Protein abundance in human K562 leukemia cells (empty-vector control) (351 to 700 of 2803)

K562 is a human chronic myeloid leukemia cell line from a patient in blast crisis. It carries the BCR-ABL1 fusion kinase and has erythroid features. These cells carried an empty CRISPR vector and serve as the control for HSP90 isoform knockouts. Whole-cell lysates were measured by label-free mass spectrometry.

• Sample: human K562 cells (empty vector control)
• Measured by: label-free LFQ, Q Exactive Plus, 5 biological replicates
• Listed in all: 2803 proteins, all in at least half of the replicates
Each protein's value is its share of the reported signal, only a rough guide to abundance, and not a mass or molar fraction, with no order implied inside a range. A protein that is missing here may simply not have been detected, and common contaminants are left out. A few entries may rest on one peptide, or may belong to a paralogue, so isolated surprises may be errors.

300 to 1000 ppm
ACADM; ACAT1; ACO2; ACTR3/ACTR3B/ACTR3C; AHNAK; AHSA1; AIMP2; ALYREF; ANP32E; ARF1; ARPC4; ATP5F1C; ATP5IF1; ATP5PB.
ATP6V1A; BAG2; BCLAF1; BLMH; BTF3; BTF3L4; CALM3/CALM2/CALM1; CAND1; CAPN1; CAPZB; CARHSP1; CBS; CDK1/CDK15; CMBL.
COPB1; COPZ1; CORO7-PAM16; COX4I1; COX5B; CRTAP; CYB5B; CYC1; CYRIB; DAZAP1; DDX39A; DDX3X; DECR1; DNAJC8.
DNPH1; EFTUD2; EIF2S1; EIF2S2; EIF3A; EIF3B; EIF3G; EIF3J; EIF4B; EIF5B; EIF6; EPB41L2; ETF1; EWSR1.
EZR; FARSA; FARSB; FAU; FBL; FDPS; FEN1; FKBP4; FLNC; FUBP1; G3BP1; G6PD; GARS1; GATD3.
GLO1; GLRX3; GLUD1; GRHPR; GSTK1; H1-2; H3-7; HARS1; HMGB2; HMGN5; HNRNPDL; HSPH1; IDH2; IDH3A.
IFITM3; IPO7; LAP3; LMAN1; LMAN2; LRRC47; LSM2; LSM8; LUC7L2; MAPK1/MAPK4; MAT2A/MAT1A; MCM4; MCM6; MCTS1/MCTS2.
MT-CO2; MTHFD1; MYDGF; MYH10; MYL6; NAMPT; NAP1L4; NDUFA8; NDUFS1; NDUFS3; NPEPPS/NPEPPSL1; NUDT21; NUDT5; OAT.
OLA1; PABPN1; PAPSS1/PAPSS2; PARP1; PCK2; PCMT1; PDAP1; PDCD5; PLIN3; PPM1F; PPP1CA; PPP1CC; PSMA2; PSMA3.
PSMB1; PSMB3; PSMB5; PSMB6; PSMC1; PSMC2; PSMC3; PSMD14; PSMD2; PSMD4; PSMD6; PTCD1; PTGES3; PYCR1.
RAB11B/RAB11A/RAB25; RAB5C; RAB7A; RAC1/RAC3; RALY; RBM14; RBM39; RCC1; RHOA/RHOB; RPL10; RPL13; RPL17; RPL21; RPL27.
RPL31; RPL6; RPL7A; RPL8; RPL9; RPN1; RPS11; RPS13; RPS16; RPS17; RPS21; RPS24; RPS9; RUVBL2.
SAE1; SAMSN1; SARNP; SEC13; SEPTIN2; SEPTIN7; SERPINB1; SF3A1; SF3A3; SF3B2; SF3B3; SH3BGRL3; SLC1A5; SLIRP.
SMC3; SNAP29; SNRNP70; SNRPA1; SNRPB; SNRPG/SNRPGP15; SPTAN1; SPTBN1/SPTBN2; SRM; SRP72; SRP9; SRSF9; SSR1; STOML2.
TAGLN2/TAGLN3; TARDBP; THUMPD1; TLN1; TOMM22; TPT1; TRA2B; TTLL12; TUBA1C/TUBAL3; TXNDC12; TXNDC17; UBE2K; UBE2V2; UQCRC1.
UQCRC2; USP7; VARS1; VPS35; WDR12; YWHAH.

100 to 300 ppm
ABCB6; ABHD14B; ABRACL; ACSM3; ACTR1A; ACTR2; ADSL; ALDH1B1/ALDH1A3; ANXA11/ANXA13.
ANXA7; APEX1; API5; ARCN1; ARHGEF2; ARL8B; ATP5F1D; ATP5MG; BOLA2.
CAB39; CALU; CCAR2; CDC42; CDV3; CLNS1A; CMPK1; COPS2; CORO1C.
CRYZ; CTSD; DDB1; DDT/DDTL; DDX1; DDX21; DIAPH2; DNAJC11; DNAJC9.
DNM1L; ECH1; EDC4; EDF1; EEF1E1; EIF3F; EIF4G1; ERP44; ESD.
FKBP3; GCSH; GLOD4; GMPS; GOT1; GRB2; GSR; HADH; HDAC2.
HNRNPUL2; HPRT1/PRTFDC1; IDH1; IPO5; ISOC1; KIFC1; LARS1; LASP1; LSM3.
LYPLA1; MPP1; MYL12B/MYL12A/MYL9; NDUFA13; NOLC1; NSUN2; NUP98; NUTF2; OTUB1.
PAK2/PAK3; PCNA; PITHD1; PPIL1; PPP1R7; PPP2CA/PPP2CB; PRMT1/PRMT8; PRPS1/PRPS1L1; PSMB2.
PSMB4; PSMB7; PSMD3; PSMD5; PSMD7; PYCR2; RAB1B/RAB1C; RAD23B; RARS1.
RNPEP; RNPS1; RPA3; RPL18; RPL19; RPL26; RPL30; RPL32; RPL35.
RPL36; RPN2; RPS23; RTCB; SBDS; SDF2L1; SDHA; SDHB; SFXN1.
SH3BGRL; SLC16A1; SLC7A5/SLC7A7; SMC1A; SOD2; SRRM1; SSRP1; STRAP; TBL3.
TCEA1; TFRC; THRAP3; TIMM44; TMSB4X; TNPO1; TPR; TSFM; U2AF1/U2AF1L4.
UBA2; UGP2; UPF1; USP14; VAPA; VCL; VPS16; WDR1.